## Membrane protein (H16_A0993), Cupriavidus necator

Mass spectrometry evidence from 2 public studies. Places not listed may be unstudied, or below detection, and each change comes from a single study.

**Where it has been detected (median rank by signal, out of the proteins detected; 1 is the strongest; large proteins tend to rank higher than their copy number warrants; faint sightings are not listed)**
* cultured cells	no. 640 of 3100 (2 studies, 370 to 910)

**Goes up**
* 5% CO2 vs 0.05% CO2, in Cupriavidus necator H16 strain 2071 autotrophic cultures: 1.8× (n=3)

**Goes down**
* dilution rate 0.25 per h vs 0.05 per h, both fructose-limited, in Cupriavidus necator H16 cells from substrate-limited chemostats: 3.9× (n=4)